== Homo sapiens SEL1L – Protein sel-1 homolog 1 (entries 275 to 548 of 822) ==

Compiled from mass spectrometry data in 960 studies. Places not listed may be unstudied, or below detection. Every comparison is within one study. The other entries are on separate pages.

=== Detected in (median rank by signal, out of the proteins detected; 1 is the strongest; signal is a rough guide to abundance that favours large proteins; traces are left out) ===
• paraganglioma [rank 1800 of 3500 (1 study)]
• prostate cancer cells [rank 2600 of 7100 (3 studies, 1400 to 3300)]
• BT40 cells [rank 2100 of 4600 (1 study)]
• osteosarcoma cells [rank 2600 of 7100 (1 study)]
• cytotrophoblast progenitor cells [rank 1600 of 2900 (1 study)]
• SET-2 cells [rank 2300 of 5900 (1 study)]
• retinal pigment epithelium [rank 2600 of 7100 (1 study)]
• JeKo-1 cells [rank 2300 of 5500 (1 study)]
• VCaP cells [rank 2400 of 6300 (2 studies, 2200 to 2700)]
• NCI-H1975 cells [rank 2300 of 5500 (2 studies, 1900 to 2600)]
• iris [rank 1600 of 2800 (1 study)]
• low-density neutrophils [rank 1700 of 3200 (1 study)]
• macrophages [rank 1800 of 3600 (2 studies, 1600 to 2100)]
• lung [rank 2300 of 5800 (5 studies, 1500 to 3100)]
• KG-1 cells [rank 2400 of 6000 (1 study)]
• dermal fibroblasts [rank 2300 of 5700 (9 studies, middle half 2100 to 2600)]
• WI-38 cells [rank 1600 of 2500 (1 study)]
• QH cells [rank 1800 of 3500 (1 study)]
• Huh-7 Lunet cells [rank 1600 of 2700 (1 study)]
• UPMD2 cells [rank 1700 of 3200 (1 study)]
• cardiac endothelial cells [rank 2800 of 8400 (1 study)]
• medulloblastoma tumor [rank 2800 of 8300 (1 study)]
• induced neurons [rank 2500 of 6700 (4 studies, 1300 to 2900)]
• OCI-AML5 cells [rank 2400 of 5900 (1 study)]
• pancreatic stellate cells [rank 2000 of 4200 (1 study)]
• Caco-2 cells [rank 2200 of 4900 (6 studies, 1700 to 4100)]
• CD34+ bone marrow cells [rank 2000 of 4100 (1 study)]
• GP2d cells [rank 2500 of 6200 (1 study)]
• endothelial cells [rank 2100 of 4300 (1 study)]
• TIG-3 cells [rank 2600 of 6700 (1 study)]
• gingival fibroblasts (Homo sapiens with Human alphaherpesvirus 1) [rank 2300 of 5200 (1 study)]
• RS4;11 cells [rank 2400 of 5800 (1 study)]
• ERα-CALUX cells [rank 2200 of 4700 (1 study)]
• C3A cells [rank 1800 of 3400 (1 study)]
• prefrontal cortex [rank 2900 of 8500 (1 study)]
• pancreatic duct-like organoids [rank 2300 of 5200 (2 studies, 1600 to 2900)]
• NB1 cells [rank 2900 of 8300 (2 studies, 2400 to 3300)]
• glioblastoma stem cells [rank 1700 of 2900 (2 studies, 1100 to 2300)]
• monocytes (Homo sapiens with Zika virus) [rank 1700 of 2800 (1 study)]
• MDA-MB-231 cells [rank 2200 of 4800 (26 studies, middle half 1900 to 2600)]
• THP-1 cells [rank 2400 of 5900 (13 studies, middle half 1900 to 2700)]
• adipose-derived stem cells [rank 1800 of 3100 (1 study)]
• LPS141 cells [rank 2600 of 6600 (1 study)]
• 451Lu cells [rank 2000 of 4000 (1 study)]
• U2OS cells [rank 2500 of 5900 (16 studies, middle half 2000 to 2700)]
• A431 cells [rank 2800 of 7900 (3 studies, 2200 to 3200)]
• visceral adipose tissue [rank 1500 of 2300 (1 study)]
• A-498 cells [rank 2800 of 7400 (1 study)]
• A549-ACE2 cells (Homo sapiens with Severe acute respiratory syndrome-related coronavirus) [rank 2400 of 5700 (1 study)]
• glioma stem cells [rank 3000 of 8500 (2 studies, 2700 to 3200)]
• intestinal organoid monolayers (Homo sapiens with microbial community) [rank 2600 of 6300 (1 study)]
• embryonic stem cells [rank 3100 of 9000 (3 studies, 2800 to 3300)]
• patient-derived glioblastoma cells [rank 2100 of 4100 (1 study)]
• temporal artery [rank 2100 of 4200 (1 study)]
• 293T cells [rank 2800 of 7600 (1 study)]
• meibomian gland carcinoma cells [rank 2000 of 3800 (1 study)]
• carotid atherosclerotic plaque [rank 2200 of 4400 (1 study)]
• BLM cells [rank 2900 of 7700 (1 study)]
• dental pulp stem cells [rank 2200 of 4400 (1 study)]
• GSC456 glioblastoma stem cells [rank 2700 of 7000 (1 study)]
• A549-ACE2 cells [rank 2500 of 5700 (3 studies, 2000 to 3200)]
• SK-OV-3 cells [rank 2000 of 3900 (2 studies, 1900 to 2200)]
• umbilical vein endothelial cells [rank 2500 of 5900 (3 studies, 1400 to 3000)]
• cardiac organoids [rank 2400 of 5200 (2 studies, 2300 to 2500)]
• blood [rank 1900 of 3400 (1 study)]
• olfactory mucosa [rank 1900 of 3300 (1 study)]
• SNU-C5 cells (Homo sapiens with Escherichia coli) [rank 3200 of 9100 (1 study)]
• white matter [rank 2700 of 6900 (1 study)]
• 293T cells (Homo sapiens with Severe acute respiratory syndrome coronavirus 2) [rank 2900 of 7600 (1 study)]
• iPSC-derived macrophages [rank 2200 of 4500 (4 studies, 1700 to 4300)]
• T-ALL cells [rank 2900 of 7500 (1 study)]
• CFPAC-1 cells [rank 1600 of 2300 (1 study)]
• OCI-AML3 cells [rank 2600 of 6000 (1 study)]
• hippocampal graft (Homo sapiens with Mus musculus) [rank 2900 of 7600 (1 study)]
• ovarian tumor [rank 2900 of 7300 (3 studies, 2600 to 3000)]
• A549-ACE2 cells (Homo sapiens with Severe acute respiratory syndrome coronavirus 2) [rank 2500 of 5700 (3 studies, 2300 to 3200)]
• PeTa cells [rank 2000 of 3700 (1 study)]
• kidney cortex [rank 2600 of 6200 (1 study)]
• NCI-H2030 cells [rank 2500 of 5600 (2 studies, 2400 to 2600)]
• EOL-1 cells [rank 2600 of 5900 (1 study)]
• AGS cells [rank 2400 of 5300 (3 studies, 2000 to 3100)]
• THP-1 cells (Homo sapiens with Mycobacterium marinum) [rank 1900 of 3100 (1 study)]
• HCT116 cells [rank 2600 of 6000 (23 studies, middle half 2300 to 2900)]
• myotubes [rank 2000 of 3700 (2 studies, 1500 to 2600)]
• KM12C cells [rank 2800 of 6800 (1 study)]
• OE33 cells [rank 2300 of 4600 (2 studies, 2200 to 2400)]
• induced hepatocytes [rank 2600 of 5900 (1 study)]
• DKFZ-BT40 cells [rank 2600 of 5600 (1 study)]
• MOLM-13 cells [rank 2600 of 5800 (3 studies, 1900 to 3100)]
• BE(2)-C cells [rank 2900 of 7400 (1 study)]
• Ishikawa cells [rank 2500 of 5400 (2 studies, 2000 to 3000)]
• CA1 region of hippocampus [rank 2500 of 5300 (1 study)]
• colon organoids [rank 2500 of 5400 (2 studies, 1800 to 3300)]
• pancreatic tumor epithelium [rank 1900 of 3200 (1 study)]
• iPSC-derived neurons [rank 2800 of 6800 (4 studies, 2200 to 3800)]
• lymphoma cell lines [rank 3300 of 9100 (1 study)]
• AML cells [rank 2700 of 6000 (3 studies, 1400 to 3800)]
• RT-112 cells [rank 1700 of 2600 (1 study)]
• RPE1 cells [rank 2500 of 5100 (2 studies, 2400 to 2500)]
• luminal progenitor cells [rank 2600 of 5800 (1 study)]
• SKM-1 cells [rank 2700 of 6000 (1 study)]
• olfactory bulb [rank 2000 of 3300 (1 study)]
• skin organoid epidermis [rank 2900 of 7100 (1 study)]
• cortical plate [rank 1800 of 2600 (1 study)]
• SNU-C5 cells [rank 3100 of 8000 (1 study)]
• iPSC-derived midbrain dopaminergic neurons [rank 2900 of 6800 (2 studies, 1400 to 4300)]
• lung endothelial cells [rank 3200 of 8500 (1 study)]
• renal proximal tubular epithelial cells [rank 3000 of 7500 (1 study)]
• right atrial appendage [rank 2200 of 3900 (1 study)]
• pancreatic stroma [rank 2500 of 5300 (1 study)]
• MKL-1 cells (Homo sapiens with Merkel cell polyomavirus) [rank 2200 of 3900 (1 study)]
• coronary artery smooth muscle cells [rank 2100 of 3600 (2 studies)]
• KM12SM cells [rank 2800 of 6700 (1 study)]
• H1299 cells [rank 3000 of 7500 (2 studies, 2500 to 3500)]
• SCC-25 cells [rank 2000 of 3300 (1 study)]
• 22Rv1 cells [rank 2600 of 5600 (6 studies, 1500 to 4100)]
• hTERT RPE-1 cells [rank 3000 of 7100 (3 studies, 2500 to 4600)]
• kidney endothelial cells [rank 3200 of 8500 (1 study)]
• K562 cells [rank 2900 of 7000 (13 studies, middle half 2500 to 3700)]
• HPAC cells [rank 2800 of 6100 (1 study)]
• cholangiocytes [rank 3100 of 7500 (1 study)]
• N/TERT keratinocytes [rank 2400 of 4700 (1 study)]
• K029A cells [rank 2900 of 6600 (1 study)]
• HaCaT cells [rank 3300 of 8400 (3 studies, 2200 to 4200)]
• SCC13 cells [rank 2300 of 4400 (1 study)]
• iPSC-derived cardiomyocytes [rank 2900 of 6400 (4 studies, 1500 to 4300)]
• HEL92.1.7 cells [rank 2700 of 5800 (1 study)]
• renal proximal tubular epithelial cells (Homo sapiens with BK polyomavirus) [rank 3100 of 7500 (1 study)]
• monocytes [rank 2100 of 3400 (2 studies, 1700 to 2500)]
• hippocampus [rank 2600 of 5300 (1 study)]
• DLD-1 cells [rank 3400 of 8900 (3 studies, 3200 to 4800)]
• low-grade serous ovarian cancer cells [rank 2100 of 3400 (1 study)]
• KM12L4a cells [rank 2700 of 5600 (1 study)]
• LN-229 cells [rank 1900 of 2900 (1 study)]
• bone marrow mesenchymal progenitor cells [rank 2100 of 3500 (1 study)]
• WM239A cells [rank 3100 of 7200 (1 study)]
• coronary artery endothelial cells [rank 2100 of 3400 (2 studies, 1400 to 2800)]
• BxPC-3 cells [rank 2100 of 3400 (2 studies)]
• HFF-1 cells (Homo sapiens with Monkeypox virus) [rank 2000 of 3000 (1 study)]
• circulating osteoprogenitor cells [rank 1900 of 2900 (1 study)]
• foreskin fibroblasts [rank 2000 of 3000 (3 studies, 1600 to 3400)]
• KGN cells [rank 2500 of 4600 (2 studies, 1800 to 3100)]
• U251 cells [rank 2700 of 5400 (3 studies, 2300 to 4700)]
• SQ20B cells [rank 2100 of 3200 (1 study)]
• HFFF-TERT fibroblasts [rank 3000 of 6900 (2 studies, 2300 to 3800)]
• WaGa cells (Homo sapiens with Merkel cell polyomavirus) [rank 2400 of 4200 (1 study)]
• KM12 cells [rank 3000 of 6700 (1 study)]
• endometrium [rank 2300 of 4000 (1 study)]
• colon [rank 2500 of 4600 (4 studies, 2200 to 2700)]
• HFFF-TERT fibroblasts (Homo sapiens with Vaccinia virus) [rank 3100 of 6900 (2 studies, 2300 to 3900)]
• HFF cells infected with parasites (Toxoplasma gondii with Homo sapiens) [rank 2300 of 4000 (1 study)]
• T24 cells [rank 3200 of 7700 (2 studies, 2900 to 3600)]
• high-grade glioma [rank 2500 of 4600 (1 study)]
• iPSC-derived cardiac cells [rank 3100 of 6800 (1 study)]
• iPSC-derived microglia [rank 3000 of 6700 (2 studies, 2300 to 3700)]
• cerebellum [rank 2300 of 3700 (2 studies, 2000 to 2500)]
• urothelial cells (Homo sapiens with BK polyomavirus) [rank 3200 of 7500 (1 study)]
• HFFF2 cells [rank 3000 of 6700 (1 study)]
• SH-SY5Y cells [rank 3300 of 8000 (10 studies, middle half 2600 to 3800)]
• Caco-2 cells (Homo sapiens with Severe acute respiratory syndrome coronavirus 2) [rank 2700 of 5100 (4 studies, 2000 to 3100)]
• skin [rank 2400 of 4200 (6 studies, 1300 to 3700)]
• low-grade serous ovarian carcinoma cell lines [rank 2800 of 5500 (1 study)]
• colorectal cancer organoids [rank 3000 of 6300 (2 studies, 2500 to 3500)]
• KBM-7 cells [rank 3300 of 7500 (1 study)]
• cervical squamous cell carcinoma cells [rank 3000 of 6300 (1 study)]
• SK-MEL-239 cells [rank 2600 of 4700 (1 study)]
• MDA-MB-468 cells [rank 3100 of 6700 (3 studies, 2500 to 3200)]
• H1975 cells [rank 2100 of 3000 (1 study)]
• MEG-01 cells [rank 3200 of 7300 (2 studies, 2600 to 3900)]
• NCI-H292 cells [rank 2900 of 6000 (1 study)]
• medulloblastoma [rank 3300 of 7700 (2 studies, 2800 to 3900)]
• SK-BR-3 cells [rank 2800 of 5600 (3 studies, 1800 to 3000)]
• HEK293 cells [rank 3200 of 7100 (30 studies, middle half 2600 to 3900)]
• jejunal enteroids [rank 3100 of 6700 (1 study)]
• pluripotent stem cell-derived neurons [rank 2400 of 4100 (1 study)]
• induced pluripotent stem cells [rank 3300 of 7700 (11 studies, middle half 2300 to 4200)]
• SW480 cells [rank 3200 of 6900 (7 studies, 2200 to 4500)]
• kidney tubulointerstitium [rank 3100 of 6800 (1 study)]
• MCF10A cells [rank 3100 of 6800 (6 studies, 2100 to 4200)]
• MUTZ-3 cells [rank 2500 of 4200 (1 study)]
• HEK293T cells [rank 3000 of 6000 (22 studies, middle half 2700 to 3800)]
• SW620 cells [rank 3100 of 6800 (3 studies, 2500 to 3300)]
• iPSC-derived podocytes [rank 2200 of 3400 (1 study)]
• SK-HEP-1 cells [rank 2300 of 3600 (1 study)]
• urothelial cells [rank 3300 of 7500 (1 study)]
• colon goblet cells [rank 3200 of 6800 (1 study)]
• A549 cells (Homo sapiens with Severe acute respiratory syndrome coronavirus 2) [rank 2600 of 4500 (3 studies, 2000 to 3100)]
• brain organoids (Homo sapiens with Oropouche virus) [rank 2800 of 5200 (1 study)]
• HMC3 cells [rank 3500 of 8100 (2 studies, 1900 to 5100)]
• U1 cells (Homo sapiens with Human immunodeficiency virus 1) [rank 3100 of 6400 (1 study)]
• cerebral organoids [rank 3100 of 6500 (4 studies, 2500 to 3500)]
• HUVEC [rank 3100 of 6500 (5 studies, 1900 to 3800)]
• brain endothelial cells [rank 3600 of 8500 (1 study)]
• BJ-5ta cells [rank 3100 of 6400 (1 study)]
• MDA-MB-231-LM2 cells [rank 2900 of 5600 (1 study)]
• nasal mucosa [rank 2500 of 4000 (1 study)]
• Mast97 cells [rank 3600 of 8700 (1 study)]
• trophoblast stem cells [rank 2800 of 5200 (2 studies, 2300 to 3300)]
• IMR-90 cells [rank 3400 of 7500 (1 study)]
• AML blasts [rank 3000 of 5800 (2 studies, 2100 to 3900)]
• occipital artery [rank 2500 of 4200 (1 study)]
• HT-1080 cells [rank 2800 of 5000 (5 studies, 2200 to 3900)]
• HFFF-TERT fibroblasts (Homo sapiens with human cytomegalovirus) [rank 3000 of 5800 (1 study)]
• lung adenocarcinoma cells [rank 3300 of 7100 (2 studies, 2100 to 4600)]
• cancer cell lines [rank 3300 of 6900 (2 studies, 2200 to 4400)]
• MIA PaCa-2 cells [rank 3200 of 6400 (6 studies, 2500 to 4200)]
• HEK293A cells [rank 2600 of 4400 (1 study)]
• Panc-1 cells [rank 3200 of 6600 (5 studies, 3100 to 3500)]
• stem cell-derived cerebral organoids [rank 3000 of 5600 (1 study)]
• brainstem [rank 2500 of 4000 (1 study)]
• SK-MEL-2 cells [rank 3200 of 6600 (1 study)]
• nasal epithelium ALI culture (Homo sapiens with Severe acute respiratory syndrome coronavirus 2) [rank 2600 of 4300 (1 study)]
• RERF-LC-KJ cells [rank 2300 of 3300 (1 study)]
• hESC-derived organoids [rank 3400 of 7200 (1 study)]
• adrenal gland [rank 3200 of 6300 (3 studies, 2300 to 3400)]
• RD cells [rank 3500 of 7700 (2 studies, 2900 to 4100)]
• blood neutrophils [rank 2600 of 4300 (5 studies, 1500 to 2800)]
• colorectal tumor [rank 2800 of 5100 (4 studies, 2200 to 3500)]
• Huh1 cells [rank 3100 of 5900 (2 studies, 2000 to 4100)]
• brain [rank 2900 of 5100 (3 studies, 1900 to 3200)]
• aortic valve [rank 2500 of 3800 (1 study)]
• nasal epithelium ALI culture [rank 2600 of 4300 (1 study)]
• BeWo b30 cells [rank 2500 of 4000 (1 study)]
• femoral artery [rank 2400 of 3600 (1 study)]
• SUM159PT cells [rank 3100 of 6000 (4 studies, 2000 to 4500)]
• neurons [rank 3100 of 5800 (1 study)]
• Jurkat cells [rank 3400 of 7000 (10 studies, middle half 2300 to 3600)]
• CD4+ T cells [rank 3600 of 7700 (2 studies, 2900 to 4200)]
• LP-1 cells [rank 3700 of 8100 (1 study)]
• MAST109 cells [rank 3800 of 8700 (1 study)]
• SNU-387 cells [rank 3200 of 6300 (2 studies, 2100 to 4300)]
• brain microvascular endothelial cells [rank 2800 of 4700 (4 studies, 2600 to 5300)]
• SKOV3-IP1 cells [rank 3200 of 6300 (1 study)]
• peripheral blood mononuclear cells [rank 3200 of 6100 (4 studies, 2500 to 3700)]
• HK-2 cells [rank 2800 of 4600 (2 studies, 2600 to 3000)]
• neural stem cells [rank 3700 of 8400 (2 studies, 3200 to 4300)]
• myocardium [rank 3200 of 6000 (1 study)]
• iPSC-derived dopaminergic neurons [rank 3800 of 8800 (1 study)]
• LM3 cells [rank 3000 of 5300 (1 study)]
• LS174T cells [rank 3200 of 6000 (1 study)]
• left atrium [rank 3000 of 5300 (1 study)]
• honeycomb cyst airway [rank 2500 of 3500 (1 study)]
• KCNR cells [rank 3900 of 8700 (1 study)]
• frontal cortex [rank 2700 of 4100 (1 study)]
• EBC-1 cells [rank 3500 of 7100 (1 study)]
• ovarian carcinoma [rank 2800 of 4400 (1 study)]
• entorhinal cortex [rank 2900 of 4800 (1 study)]
• A375 cells [rank 3300 of 6200 (10 studies, middle half 2400 to 3500)]
• CD34+ hematopoietic stem/progenitor cells [rank 3500 of 7000 (1 study)]
• aortic endothelial cells [rank 3900 of 8600 (1 study)]
• neuroblastoma cells [rank 2600 of 3800 (1 study)]
• transplanted colon organoids [rank 3400 of 6700 (1 study)]
• A375R cells [rank 3100 of 5600 (1 study)]
• endothelial colony forming cells [rank 3800 of 8300 (1 study)]
• OKF6/TERT1 cells [rank 2700 of 4100 (1 study)]
• oral squamous cell carcinoma [rank 2800 of 4600 (1 study)]
• tumor [rank 3300 of 6200 (1 study)]
• SK-N-BE(2) cells [rank 3400 of 6600 (2 studies, 3300 to 3600)]
• melanoma [rank 3300 of 6100 (2 studies, 3000 to 3600)]
• 143B cells [rank 2900 of 4500 (1 study)]
• neural progenitor cells [rank 3600 of 7300 (3 studies, 2300 to 3700)]
• dermal microvascular endothelial cells [rank 3500 of 6700 (2 studies, 2900 to 4100)]
• right atrium [rank 3100 of 5200 (2 studies, 2800 to 3400)]
• jejunal enterocytes [rank 3400 of 6200 (1 study)]
• T-REx-293 cells [rank 4100 of 8900 (1 study)]
• iPSC-derived retinal pigment epithelium [rank 3800 of 7600 (1 study)]
• pancreatic cancer cells [rank 3400 of 6300 (3 studies, 1200 to 3800)]
• HAP1 cells [rank 3600 of 7100 (9 studies, middle half 2300 to 4500)]
• trophectoderm-like cells [rank 4100 of 8600 (1 study)]
• tumor pericytes [rank 3300 of 5600 (1 study)]
• esophagus [rank 3400 of 5900 (2 studies, 3200 to 3500)]
• temporal cortex [rank 3000 of 4800 (2 studies, 2700 to 3400)]
• AC16 cells [rank 3500 of 6500 (2 studies, 3300 to 3700)]
• pluripotent stem cells [rank 3300 of 5600 (1 study)]